# Drosophila melanogaster Mlc2, Myosin regulatory light chain 2 [P18432]

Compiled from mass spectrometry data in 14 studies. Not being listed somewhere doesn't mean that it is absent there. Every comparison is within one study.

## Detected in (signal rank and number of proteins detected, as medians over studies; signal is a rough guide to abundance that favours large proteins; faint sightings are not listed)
• whole body: #4 of 3100 (3 studies, 4 to 13)
• flight muscle: #7 of 2200 (1 study)
• prepupa: #15 of 6900 (1 study)
• female reproductive tract: #9 of 1700 (1 study)
• larva: #24 of 5100 (2 studies, 24 to 25)
• head: #58 of 5300 (3 studies, 25 to 78)
• male accessory gland: #130 of 1500 (1 study)
• midgut: #260 of 1400 (3 studies, 190 to 740)
• testis: #690 of 5700 (1 study)

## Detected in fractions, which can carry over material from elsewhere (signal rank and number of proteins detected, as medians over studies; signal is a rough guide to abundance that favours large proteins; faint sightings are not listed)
• brain, mitochondria: #290 of 2000 (1 study)